RAB18 – Ras-related protein Rab-18, Sus scrofa

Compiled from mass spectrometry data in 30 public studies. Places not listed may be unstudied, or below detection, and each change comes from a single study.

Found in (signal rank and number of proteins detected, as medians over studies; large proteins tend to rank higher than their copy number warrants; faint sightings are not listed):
- granulosa cells: rank 300 of 3700 (2 studies, 240 to 370)
- pancreatic ductal organoids: rank 750 of 8300 (1 study)
- pituitary gland: rank 730 of 6400 (1 study)
- caudate nucleus: rank 700 of 5100 (1 study)
- pancreas: rank 1000 of 6500 (2 studies, 710 to 1300)
- longissimus dorsi muscle: rank 930 of 5100 (1 study)
- artery: rank 660 of 2100 (1 study)
- lung: rank 970 of 4600 (1 study)
- lung: rank 970 of 4200 (2 studies, 940 to 990)
- anterior pituitary cells: rank 1200 of 6400 (1 study)
- liver: rank 930 of 3700 (2 studies, 920 to 940)
- oocytes: rank 680 of 1700 (1 study)
- heart left ventricle: rank 990 of 3500 (1 study)
- cerebral cortex: rank 1200 of 4600 (1 study)
- lung lower lobe: rank 1100 of 3200 (1 study)
- lung upper lobe: rank 1000 of 2900 (1 study)
- heart: rank 1000 of 2400 (1 study)
- stomach fundus: rank 1000 of 2400 (1 study)
- breast: rank 1000 of 2200 (1 study)
- skeletal muscle: rank 1200 of 3000 (1 study)
- endometrium: rank 1600 of 5100 (1 study)
- fermented sausage (Sus scrofa with Lactococcus lactis): rank 1000 of 1900 (1 study)
- peripheral blood mononuclear cells: rank 1300 of 2800 (1 study)
- airway leukocytes: rank 1200 of 2400 (1 study)
- stomach pylorus: rank 1400 of 3000 (1 study)
- sperm: rank 1100 of 1700 (1 study)
- kidney: rank 1600 of 3300 (1 study)
- IPEC-J2 cells (Sus scrofa with Salmonella enterica): rank 1200 of 2100 (1 study)
- jejunum: rank 1600 of 3500 (1 study)
- duodenum: rank 1800 of 3500 (1 study)
- ileum: rank 2100 of 3300 (1 study)
- distal colon: rank 2100 of 3200 (1 study)
- cecum: rank 2300 of 3500 (1 study)
- proximal colon: rank 2400 of 3500 (1 study)

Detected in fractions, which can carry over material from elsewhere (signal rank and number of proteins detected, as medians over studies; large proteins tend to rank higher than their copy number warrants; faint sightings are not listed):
- milk, extracellular vesicles: rank 58 of 280 (1 study)
- seminal plasma, extracellular vesicles: rank 230 of 1800 (1 study)
- gastric parietal cells, tubulovesicles: rank 270 of 2400 (1 study)
- gastric parietal cells, stimulation-associated vesicles: rank 300 of 2400 (1 study)